## Proteins co-purifying with an HA-tagged pathogenic ClC-5 mutant versus wild-type ClC-5 in human renal proximal tubule epithelial cells

ClC-5 is an endosomal chloride/proton exchanger of kidney proximal tubule cells, and mutations in its gene CLCN5 cause Dent's disease. Endogenous CLCN5 was deleted in human proximal tubule epithelial cells and replaced with HA-tagged wild-type ClC-5 or with one of three disease-causing variants (V523∆, E527D or I524K). Which of the three variants this mutant is was not specified. Anti-HA pull-downs from mutant-expressing cells were compared with those from wild-type cells.

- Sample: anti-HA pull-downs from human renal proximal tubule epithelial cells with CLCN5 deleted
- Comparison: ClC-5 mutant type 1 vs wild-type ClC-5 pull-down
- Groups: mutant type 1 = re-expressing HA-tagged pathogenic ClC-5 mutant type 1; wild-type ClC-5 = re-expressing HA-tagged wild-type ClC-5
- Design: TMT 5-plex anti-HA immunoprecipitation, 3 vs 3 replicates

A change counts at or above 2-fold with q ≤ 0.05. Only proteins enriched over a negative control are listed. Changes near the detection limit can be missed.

Of 2177 proteins tested, none was higher and 7 lower in “mutant type 1” than in “wild-type ClC-5”.

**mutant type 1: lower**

| Gene name | Protein | Fold | Consistent replicates | q |
| --- | --- | --- | --- | --- |
| PTGES2 | Prostaglandin E synthase 2 | 4.6x | 3/3 | 0.02 |
| PGRMC2 | Membrane-associated progesterone receptor component 2 | 2.5x | 3/3 | 0.05 |
| CLCN5 | H(+)/Cl(-) exchange transporter 5 | 2.5x | 3/3 | 0.05 |
| CHP1 | Calcineurin B homologous protein 1 | 2.4x | 3/3 | 0.05 |
| VDAC2 | Non-selective voltage-gated ion channel VDAC2 | 2.3x | 3/3 | 0.05 |
| RPN1 | Dolichyl-diphosphooligosaccharide--protein glycosyltransferase subunit 1 | 2.1x | 3/3 | 0.05 |
| SCFD1 | Sec1 family domain-containing protein 1 | 2x | 3/3 | 0.05 |

ClC-5 itself is recovered about 2.5-fold less from the mutant cells. The reduced co-purification of PTGES2, PGRMC2, CHP1, VDAC2, RPN1 and SCFD1 may therefore partly reflect less bait rather than a specific loss of binding.